**Fjoh_2345, Glutamine synthetase, catalytic region, Flavobacterium johnsoniae**

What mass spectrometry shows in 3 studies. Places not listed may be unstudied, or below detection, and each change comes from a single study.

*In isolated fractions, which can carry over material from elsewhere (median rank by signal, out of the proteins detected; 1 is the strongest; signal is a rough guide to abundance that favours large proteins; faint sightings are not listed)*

• cultured cells, soluble fraction  rank 84 of 2400 (1 study)
• cultured cells, outer membrane  rank 240 of 1800 (1 study)
• cultured cells, membranes  rank 370 of 1700 (2 studies, 260 to 490)